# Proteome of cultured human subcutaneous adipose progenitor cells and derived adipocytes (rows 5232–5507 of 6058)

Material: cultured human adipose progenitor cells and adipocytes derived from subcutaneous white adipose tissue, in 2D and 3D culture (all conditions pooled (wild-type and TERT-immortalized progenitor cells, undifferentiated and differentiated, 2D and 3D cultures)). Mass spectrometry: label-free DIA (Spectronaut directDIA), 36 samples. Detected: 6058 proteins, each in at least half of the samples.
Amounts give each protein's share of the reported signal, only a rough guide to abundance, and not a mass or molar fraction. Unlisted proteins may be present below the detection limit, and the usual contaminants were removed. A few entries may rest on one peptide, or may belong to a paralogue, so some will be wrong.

| gene name | protein name | abundance (ppm) | found in |
| --- | --- | --- | --- |
| FGGY | FGGY carbohydrate kinase domain-containing protein | 5 | 30/36 |
| PARP8 | Isoform of Q8N3A8, Protein mono-ADP-ribosyltransferase PARP8 | 5 | 25/36 |
| FOXP4 | Forkhead box protein P4 | 5 | 20/36 |
| ELOVL6 | Very long chain fatty acid elongase 6 | 5 | 23/36 |
| BAG1 | BAG family molecular chaperone regulator 1 | 5 | 26/36 |
| TCP11L1 | T-complex protein 11-like protein 1 | 5 | 29/36 |
| SETDB1 | Histone-lysine N-methyltransferase SETDB1 | 5 | 30/36 |
| RHOBTB3 | Rho-related BTB domain-containing protein 3 | 5 | 20/36 |
| NELFE | Negative elongation factor E | 4.9 | 29/36 |
| PRPF38B | Pre-mRNA-splicing factor 38B | 4.9 | 29/36 |
| RNF167 | E3 ubiquitin-protein ligase RNF167 | 4.9 | 27/36 |
| ATM | Serine-protein kinase ATM | 4.9 | 27/36 |
| POLR2M | DNA-directed RNA polymerase II subunit GRINL1A | 4.9 | 21/36 |
| DCUN1D4 | DCN1-like protein 4 | 4.9 | 21/36 |
| ZCRB1 | Zinc finger CCHC-type and RNA-binding motif-containing protein 1 | 4.9 | 27/36 |
| C1GALT1 | Glycoprotein-N-acetylgalactosamine 3-beta-galactosyltransferase 1 | 4.9 | 25/36 |
| MED26 | Mediator of RNA polymerase II transcription subunit 26 | 4.9 | 21/36 |
| POLRMT | DNA-directed RNA polymerase, mitochondrial | 4.9 | 32/36 |
| PLA2G4B/JMJD7 | Cytosolic phospholipase A2 beta | 4.9 | 30/36 |
| POLR1E | DNA-directed RNA polymerase I subunit RPA49 | 4.9 | 29/36 |
| SMPD1 | Sphingomyelin phosphodiesterase | 4.9 | 27/36 |
| UTP3 | Something about silencing protein 10 | 4.9 | 24/36 |
| INTS10 | Integrator complex subunit 10 | 4.9 | 23/36 |
| KATNA1 | Katanin p60 ATPase-containing subunit A1 | 4.9 | 25/36 |
| CDK5RAP1 | Mitochondrial tRNA methylthiotransferase CDK5RAP1 | 4.8 | 27/36 |
| SPATS2L | SPATS2-like protein | 4.8 | 28/36 |
| MSMO1 | Methylsterol monooxygenase 1 | 4.8 | 25/36 |
| CROCC | Rootletin | 4.8 | 32/36 |
| MXRA8 | Matrix remodeling-associated protein 8 | 4.8 | 27/36 |
| SEPSECS | O-phosphoseryl-tRNA(Sec) selenium transferase | 4.8 | 29/36 |
| NUDT7 | Peroxisomal coenzyme A diphosphatase NUDT7 | 4.8 | 30/36 |
| SESTD1 | SEC14 domain and spectrin repeat-containing protein 1 | 4.8 | 21/36 |
| CEP128 | Centrosomal protein of 128 kDa | 4.8 | 22/36 |
| TANK | TRAF family member-associated NF-kappa-B activator | 4.8 | 23/36 |
| CDK7 | Cyclin-dependent kinase 7 | 4.8 | 23/36 |
| PARL | Presenilin-associated rhomboid-like protein, mitochondrial | 4.8 | 20/36 |
| ARHGEF6 | Rho guanine nucleotide exchange factor 6 | 4.8 | 31/36 |
| CNOT10 | CCR4-NOT transcription complex subunit 10 | 4.8 | 32/36 |
| DDX49 | Probable ATP-dependent RNA helicase DDX49 | 4.8 | 26/36 |
| SRCAP | Helicase SRCAP | 4.8 | 30/36 |
| SLC6A9 | Sodium- and chloride-dependent glycine transporter 1 | 4.8 | 22/36 |
| C1orf21 | Uncharacterized protein C1orf21 | 4.8 | 26/36 |
| SLC6A8 | Sodium- and chloride-dependent creatine transporter 1 | 4.8 | 21/36 |
| SMIM13 | Small integral membrane protein 13 | 4.8 | 25/36 |
| GTPBP2 | GTP-binding protein 2 | 4.8 | 30/36 |
| GAB2 | GRB2-associated-binding protein 2 | 4.8 | 25/36 |
| RFX5 | DNA-binding protein RFX5 | 4.8 | 28/36 |
| FOXRED1 | FAD-dependent oxidoreductase domain-containing protein 1 | 4.8 | 26/36 |
| MCRIP2 | MAPK regulated corepressor interacting protein 2 | 4.8 | 28/36 |
| PALM | Paralemmin-1 | 4.8 | 20/36 |
| RBSN | Rabenosyn-5 | 4.8 | 30/36 |
| BMP1 | Bone morphogenetic protein 1 | 4.8 | 23/36 |
| TTL | Tubulin--tyrosine ligase | 4.8 | 23/36 |
| POGZ | Pogo transposable element with ZNF domain | 4.8 | 26/36 |
| FBXO7 | F-box only protein 7 | 4.8 | 22/36 |
| CD58 | Lymphocyte function-associated antigen 3 | 4.8 | 21/36 |
| IRAK4 | Interleukin-1 receptor-associated kinase 4 | 4.8 | 26/36 |
| TRAFD1 | TRAF-type zinc finger domain-containing protein 1 | 4.8 | 24/36 |
| FBXO3 | F-box only protein 3 | 4.8 | 26/36 |
| ZNFX1 | NFX1-type zinc finger-containing protein 1 | 4.7 | 32/36 |
| ITSN2 | Intersectin-2 | 4.7 | 34/36 |
| MGME1 | Mitochondrial genome maintenance exonuclease 1 | 4.7 | 28/36 |
| PPHLN1 | Periphilin-1 | 4.7 | 28/36 |
| NAPEPLD | N-acyl-phosphatidylethanolamine-hydrolyzing phospholipase D | 4.7 | 26/36 |
| RBM27 | RNA-binding protein 27 | 4.7 | 26/36 |
| GDAP2 | Ganglioside-induced differentiation-associated protein 2 | 4.7 | 34/36 |
| ADAMTS4 | A disintegrin and metalloproteinase with thrombospondin motifs 4 | 4.7 | 25/36 |
| SGCG | Gamma-sarcoglycan | 4.7 | 20/36 |
| PHF10 | PHD finger protein 10 | 4.7 | 26/36 |
| TYW3 | tRNA wybutosine-synthesizing protein 3 homolog | 4.7 | 24/36 |
| COQ4 | Ubiquinone biosynthesis protein COQ4 homolog, mitochondrial | 4.7 | 26/36 |
| KIF13A | Kinesin-like protein KIF13A | 4.7 | 29/36 |
| BTAF1 | TATA-binding protein-associated factor 172 | 4.7 | 33/36 |
| IFT122 | Intraflagellar transport protein 122 homolog | 4.7 | 25/36 |
| TSC1 | Hamartin | 4.7 | 31/36 |
| PPIP5K1 | Inositol hexakisphosphate and diphosphoinositol-pentakisphosphate kinase 1 | 4.7 | 28/36 |
| FAS | Tumor necrosis factor receptor superfamily member 6 | 4.7 | 27/36 |
| TMEM59 | Transmembrane protein 59 | 4.7 | 29/36 |
| INTS6 | Integrator complex subunit 6 | 4.7 | 25/36 |
| THOC1 | THO complex subunit 1 | 4.6 | 28/36 |
| TUBGCP4 | Gamma-tubulin complex component 4 | 4.6 | 34/36 |
| BRD3 | Bromodomain-containing protein 3 | 4.6 | 29/36 |
| BCL2L11 | Bcl-2-like protein 11 | 4.6 | 25/36 |
| MCM2 | DNA replication licensing factor MCM2 | 4.6 | 24/36 |
| SDHAF2 | Succinate dehydrogenase assembly factor 2, mitochondrial | 4.6 | 29/36 |
| MAPK9 | Mitogen-activated protein kinase 9 | 4.6 | 25/36 |
| MKLN1 | Muskelin | 4.6 | 24/36 |
| NT5DC3 | 5'-nucleotidase domain-containing protein 3 | 4.6 | 30/36 |
| ZBTB7A | Zinc finger and BTB domain-containing protein 7A | 4.6 | 22/36 |
| BIN3 | Bridging integrator 3 | 4.6 | 28/36 |
| THEM4 | Acyl-coenzyme A thioesterase THEM4 | 4.6 | 19/36 |
| UBN1 | Ubinuclein-1 | 4.6 | 26/36 |
| PHKB | Phosphorylase b kinase regulatory subunit beta | 4.6 | 24/36 |
| C2CD2L | Phospholipid transfer protein C2CD2L | 4.5 | 28/36 |
| BCL9L | B-cell CLL/lymphoma 9-like protein | 4.5 | 25/36 |
| DIDO1 | Death-inducer obliterator 1 | 4.5 | 23/36 |
| FCSK | L-fucose kinase | 4.5 | 27/36 |
| KCTD9 | BTB/POZ domain-containing protein KCTD9 | 4.5 | 24/36 |
| CLP1 | Polyribonucleotide 5'-hydroxyl-kinase Clp1 | 4.5 | 23/36 |
| PKP2 | Plakophilin-2 | 4.5 | 24/36 |
| GLE1 | mRNA export factor GLE1 | 4.5 | 29/36 |
| SMUG1 | Single-strand selective monofunctional uracil DNA glycosylase | 4.5 | 28/36 |
| VPS51 | Vacuolar protein sorting-associated protein 51 homolog | 4.5 | 27/36 |
| DPH6 | Diphthine--ammonia ligase | 4.5 | 28/36 |
| SNIP1 | Smad nuclear-interacting protein 1 | 4.5 | 26/36 |
| SIRT1 | NAD-dependent protein deacetylase sirtuin-1 | 4.5 | 28/36 |
| HIP1 | Huntingtin-interacting protein 1 | 4.5 | 25/36 |
| ABCC4 | ATP-binding cassette sub-family C member 4 | 4.5 | 30/36 |
| RALGAPA1 | Isoform of Q6GYQ0, Rap-GAP domain-containing protein | 4.5 | 34/36 |
| STON1 | Stonin-1 | 4.5 | 25/36 |
| SCAI | Protein SCAI | 4.5 | 29/36 |
| RNF214 | RING finger protein 214 | 4.5 | 27/36 |
| CLCN6 | H(+)/Cl(-) exchange transporter 6 | 4.5 | 31/36 |
| HPCAL1 | Hippocalcin-like protein 1 | 4.5 | 20/36 |
| TRIM21 | E3 ubiquitin-protein ligase TRIM21 | 4.5 | 24/36 |
| GTF2H1 | General transcription factor IIH subunit 1 | 4.5 | 27/36 |
| ADRB2 | Beta-2 adrenergic receptor | 4.5 | 22/36 |
| MYO19 | Unconventional myosin-XIX | 4.5 | 30/36 |
| NUDT18 | 8-oxo-dGDP phosphatase NUDT18 | 4.5 | 28/36 |
| PDCL3 | Phosducin-like protein 3 | 4.5 | 24/36 |
| UTP25 | U3 small nucleolar RNA-associated protein 25 homolog | 4.5 | 28/36 |
| RRP36 | Ribosomal RNA processing protein 36 homolog | 4.5 | 25/36 |
| NIPBL | Nipped-B-like protein | 4.5 | 29/36 |
| RTF2 | Replication termination factor 2 | 4.4 | 25/36 |
| CHST12 | Carbohydrate sulfotransferase 12 | 4.4 | 26/36 |
| PPARG | Peroxisome proliferator-activated receptor gamma | 4.4 | 28/36 |
| SLC7A5 | Large neutral amino acids transporter small subunit 1 | 4.4 | 22/36 |
| RFC1 | Replication factor C subunit 1 | 4.4 | 25/36 |
| RFC5 | Replication factor C subunit 5 | 4.4 | 26/36 |
| USP40 | Ubiquitin carboxyl-terminal hydrolase 40 | 4.4 | 29/36 |
| TRIM33 | E3 ubiquitin-protein ligase TRIM33 | 4.4 | 28/36 |
| RIT1 | GTP-binding protein Rit1 | 4.4 | 33/36 |
| RNASEH2B | Isoform of Q5TBB1, Ribonuclease H2 subunit B | 4.4 | 27/36 |
| PIGG | GPI ethanolamine phosphate transferase 2, catalytic subunit | 4.4 | 28/36 |
| SGCE | Isoform of O43556, Epsilon-sarcoglycan | 4.4 | 22/36 |
| GTF2B | Transcription initiation factor IIB | 4.4 | 27/36 |
| MOXD1 | DBH-like monooxygenase protein 1 | 4.4 | 20/36 |
| CDK17 | Cyclin-dependent kinase 17 | 4.4 | 26/36 |
| SDC4 | Syndecan-4 | 4.4 | 28/36 |
| MED6 | Mediator of RNA polymerase II transcription subunit 6 | 4.3 | 29/36 |
| ZNRF1 | E3 ubiquitin-protein ligase ZNRF1 | 4.3 | 24/36 |
| PSMG2 | Proteasome assembly chaperone 2 | 4.3 | 24/36 |
| METTL16 | RNA N(6)-adenosine-methyltransferase METTL16 | 4.3 | 27/36 |
| BRAF | Serine/threonine-protein kinase B-raf | 4.3 | 28/36 |
| URB2 | Unhealthy ribosome biogenesis protein 2 homolog | 4.3 | 28/36 |
| TLE5 | TLE family member 5 | 4.3 | 20/36 |
| NTMT1 | N-terminal Xaa-Pro-Lys N-methyltransferase 1 | 4.3 | 25/36 |
| DPYSL4 | Dihydropyrimidinase-related protein 4 | 4.3 | 20/36 |
| NANP | N-acylneuraminate-9-phosphatase | 4.3 | 23/36 |
| FAM210B | Protein FAM210B, mitochondrial | 4.3 | 26/36 |
| USP11 | Ubiquitin carboxyl-terminal hydrolase 11 | 4.3 | 28/36 |
| COQ10A | Coenzyme Q-binding protein COQ10 homolog A, mitochondrial | 4.3 | 25/36 |
| TVP23C/TVP23B | Golgi apparatus membrane protein TVP23 homolog C | 4.3 | 29/36 |
| TXNRD3 | Thioredoxin reductase 3 | 4.3 | 28/36 |
| PTK2B | Protein-tyrosine kinase 2-beta | 4.3 | 20/36 |
| HECTD4 | Isoform of Q9Y4D8, HECT domain-containing protein | 4.3 | 29/36 |
| LHFPL2 | LHFPL tetraspan subfamily member 2 protein | 4.3 | 19/36 |
| USP6NL | USP6 N-terminal-like protein | 4.3 | 24/36 |
| ITGB1BP1 | Integrin beta-1-binding protein 1 | 4.3 | 28/36 |
| ZC3H7B | Zinc finger CCCH domain-containing protein 7B | 4.3 | 20/36 |
| TRAPPC10 | Trafficking protein particle complex subunit 10 | 4.2 | 32/36 |
| MED12 | Mediator of RNA polymerase II transcription subunit 12 | 4.2 | 27/36 |
| NOM1 | Nucleolar MIF4G domain-containing protein 1 | 4.2 | 24/36 |
| GPATCH8 | G patch domain-containing protein 8 | 4.2 | 27/36 |
| S100P | Protein S100-P | 4.2 | 19/36 |
| FPGT | Fucose-1-phosphate guanylyltransferase | 4.2 | 22/36 |
| DOCK6 | Dedicator of cytokinesis protein 6 | 4.2 | 29/36 |
| PUSL1 | tRNA pseudouridine synthase-like 1 | 4.2 | 26/36 |
| SLIT2 | Slit homolog 2 protein | 4.2 | 29/36 |
| TCHP | Trichoplein keratin filament-binding protein | 4.2 | 22/36 |
| ANKRD16 | Ankyrin repeat domain-containing protein 16 | 4.2 | 25/36 |
| RBM45 | RNA-binding protein 45 | 4.2 | 26/36 |
| PCOLCE | Procollagen C-endopeptidase enhancer 1 | 4.2 | 24/36 |
| SMC6 | Structural maintenance of chromosomes protein 6 | 4.2 | 22/36 |
| PNISR | Arginine/serine-rich protein PNISR | 4.2 | 31/36 |
| PPP6R1 | Serine/threonine-protein phosphatase 6 regulatory subunit 1 | 4.2 | 26/36 |
| KIN | DNA/RNA-binding protein KIN17 | 4.2 | 19/36 |
| ETV6 | Transcription factor ETV6 | 4.2 | 23/36 |
| AADAC | Arylacetamide deacetylase | 4.1 | 28/36 |
| WASHC2C | WASH complex subunit 2C | 4.1 | 24/36 |
| TRMT61A | tRNA (adenine(58)-N(1))-methyltransferase catalytic subunit TRMT61A | 4.1 | 25/36 |
| KLHDC4 | Kelch domain-containing protein 4 | 4.1 | 22/36 |
| PANX1 | Pannexin-1 | 4.1 | 25/36 |
| MID1 | E3 ubiquitin-protein ligase Midline-1 | 4.1 | 25/36 |
| STIM2 | Stromal interaction molecule 2 | 4.1 | 22/36 |
| BCAR1 | Breast cancer anti-estrogen resistance protein 1 | 4.1 | 22/36 |
| TMEM259 | Membralin | 4.1 | 24/36 |
| MGARP | Protein MGARP | 4.1 | 23/36 |
| POMGNT1 | Protein O-linked-mannose beta-1,2-N-acetylglucosaminyltransferase 1 | 4.1 | 28/36 |
| ST7 | Suppressor of tumorigenicity 7 protein | 4.1 | 22/36 |
| PCOLCE2 | Procollagen C-endopeptidase enhancer 2 | 4.1 | 23/36 |
| PDCL | Phosducin-like protein | 4.1 | 25/36 |
| DHX57 | Putative ATP-dependent RNA helicase DHX57 | 4.1 | 25/36 |
| CCDC43 | Coiled-coil domain-containing protein 43 | 4.1 | 25/36 |
| BAIAP2 | BAR/IMD domain-containing adapter protein 2 | 4.1 | 30/36 |
| NACC1 | Nucleus accumbens-associated protein 1 | 4.1 | 23/36 |
| NHS | Actin remodeling regulator NHS | 4.1 | 24/36 |
| XRCC4 | DNA repair protein XRCC4 | 4.1 | 26/36 |
| MED14 | Mediator of RNA polymerase II transcription subunit 14 | 4.1 | 20/36 |
| STRBP | Spermatid perinuclear RNA-binding protein | 4.1 | 28/36 |
| PEDS1 | Plasmanylethanolamine desaturase 1 | 4.1 | 25/36 |
| SLC30A7 | Zinc transporter 7 | 4.1 | 18/36 |
| DAGLB | Diacylglycerol lipase-beta | 4 | 32/36 |
| MAPK8 | Mitogen-activated protein kinase 8 | 4 | 19/36 |
| NOA1 | Nitric oxide-associated protein 1 | 4 | 26/36 |
| SDAD1 | Protein SDA1 homolog | 4 | 24/36 |
| RP9 | Retinitis pigmentosa 9 protein | 4 | 28/36 |
| BARGIN | Bargin | 4 | 29/36 |
| MED16 | Mediator of RNA polymerase II transcription subunit 16 | 4 | 21/36 |
| MPP7 | MAGUK p55 subfamily member 7 | 4 | 25/36 |
| ADAM15 | Disintegrin and metalloproteinase domain-containing protein 15 | 4 | 23/36 |
| RUFY3 | Protein RUFY3 | 4 | 20/36 |
| SRPK1 | SRSF protein kinase 1 | 4 | 21/36 |
| PPP1R11 | E3 ubiquitin-protein ligase PPP1R11 | 4 | 21/36 |
| RTN4 | Isoform of Q9NQC3, Reticulon | 4 | 28/36 |
| RNF113A | E3 ubiquitin-protein ligase RNF113A | 4 | 23/36 |
| EP300 | Histone acetyltransferase p300 | 4 | 23/36 |
| NGRN | Neugrin | 4 | 24/36 |
| ZHX3 | Zinc fingers and homeoboxes protein 3 | 4 | 24/36 |
| SLC1A4 | Neutral amino acid transporter A | 4 | 24/36 |
| GABPB1 | GA-binding protein subunit beta-1 | 4 | 29/36 |
| IL6ST | Interleukin-6 receptor subunit beta | 3.9 | 28/36 |
| FBH1 | F-box DNA helicase 1 | 3.9 | 32/36 |
| CNNM3 | Metal transporter CNNM3 | 3.9 | 28/36 |
| PKD2 | Polycystin-2 | 3.9 | 27/36 |
| SENP8 | Sentrin-specific protease 8 | 3.9 | 22/36 |
| ZNF589 | Zinc finger protein 589 | 3.9 | 25/36 |
| PAWR | PRKC apoptosis WT1 regulator protein | 3.9 | 21/36 |
| MED28 | Mediator of RNA polymerase II transcription subunit 28 | 3.9 | 19/36 |
| NEPRO | Nucleolus and neural progenitor protein | 3.9 | 24/36 |
| AIRIM | AFG2-interacting ribosome maturation factor | 3.9 | 22/36 |
| SCYL3 | Protein-associating with the carboxyl-terminal domain of ezrin | 3.9 | 33/36 |
| NECTIN2 | Nectin-2 | 3.9 | 27/36 |
| C1S | Complement C1s subcomponent | 3.9 | 23/36 |
| ALG6 | Dolichyl pyrophosphate Man9GlcNAc2 alpha-1,3-glucosyltransferase | 3.9 | 19/36 |
| FAM151A | Protein FAM151A | 3.9 | 27/36 |
| MICAL3 | [F-actin]-monooxygenase MICAL3 | 3.9 | 26/36 |
| TPPP | Tubulin polymerization-promoting protein | 3.9 | 21/36 |
| ANKRD44 | Serine/threonine-protein phosphatase 6 regulatory ankyrin repeat subunit B | 3.9 | 23/36 |
| NAT1 | Arylamine N-acetyltransferase 1 | 3.9 | 29/36 |
| IRAK3 | Interleukin-1 receptor-associated kinase 3 | 3.9 | 24/36 |
| SAP30BP | SAP30-binding protein | 3.9 | 31/36 |
| SLC2A5 | Solute carrier family 2, facilitated glucose transporter member 5 | 3.9 | 18/36 |
| SHTN1 | Shootin-1 | 3.9 | 23/36 |
| TSPYL5 | Testis-specific Y-encoded-like protein 5 | 3.9 | 22/36 |
| CHKA | Choline kinase alpha | 3.9 | 27/36 |
| KNOP1 | Lysine-rich nucleolar protein 1 | 3.8 | 23/36 |
| ARL5B | ADP-ribosylation factor-like protein 5B | 3.8 | 23/36 |
| VWA5A | von Willebrand factor A domain-containing protein 5A | 3.8 | 25/36 |
| DST | Dystonin | 3.8 | 31/36 |
| FAM98C | Protein FAM98C | 3.8 | 24/36 |
| INTS4 | Integrator complex subunit 4 | 3.8 | 28/36 |
| RBCK1 | RanBP-type and C3HC4-type zinc finger-containing protein 1 | 3.8 | 24/36 |
| CA4 | Carbonic anhydrase 4 | 3.8 | 22/36 |
| SCYL2 | SCY1-like protein 2 | 3.8 | 29/36 |
| NAB2 | NGFI-A-binding protein 2 | 3.8 | 26/36 |
| ANK1 | Ankyrin-1 | 3.8 | 28/36 |
| CCDC88A | Girdin | 3.8 | 29/36 |
| UBXN2A | UBX domain-containing protein 2A | 3.7 | 25/36 |
| CROT | Peroxisomal carnitine O-octanoyltransferase | 3.7 | 30/36 |
| CDC27 | Cell division cycle protein 27 homolog | 3.7 | 24/36 |
| TRIM24 | Transcription intermediary factor 1-alpha | 3.7 | 20/36 |
| CASC3 | Protein CASC3 | 3.7 | 21/36 |
| MT2A/MT1G/MT1X | Metallothionein-2 | 3.7 | 21/36 |
| PHLDA3 | Pleckstrin homology-like domain family A member 3 | 3.7 | 30/36 |
| CHMP2A | Charged multivesicular body protein 2a | 3.7 | 27/36 |
| ENSEMBL:ENSBTAP00000024146 |  | 3.7 | 18/36 |
| NECTIN3 | Nectin-3 | 3.7 | 23/36 |
| WDR35 | WD repeat-containing protein 35 | 3.7 | 27/36 |
| LMTK2 | Serine/threonine-protein kinase LMTK2 | 3.7 | 27/36 |
| SPAST | Spastin | 3.7 | 23/36 |
| RNF149 | E3 ubiquitin-protein ligase RNF149 | 3.7 | 24/36 |
| TSEN34 | tRNA-splicing endonuclease subunit Sen34 | 3.7 | 25/36 |
| ZNF385A | Zinc finger protein 385A | 3.7 | 25/36 |
| FES | Tyrosine-protein kinase Fes/Fps | 3.7 | 28/36 |
| ALS2 | Alsin | 3.7 | 20/36 |